Chlorocebus sabaeus SHARPIN (SHANK associated RH domain interactor) [A0A0D9R8T2]

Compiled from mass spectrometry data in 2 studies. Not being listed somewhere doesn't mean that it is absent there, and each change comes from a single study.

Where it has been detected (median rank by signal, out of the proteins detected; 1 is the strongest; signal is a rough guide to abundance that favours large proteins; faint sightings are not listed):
  Vero E6 cells (Chlorocebus sabaeus with Severe acute respiratory syndrome coronavirus 2); rank 3300 of 6100 (1 study)
  Vero E6 cells; rank 3500 of 6100 (1 study)
  COS-7 cells; rank 4900 of 7900 (1 study)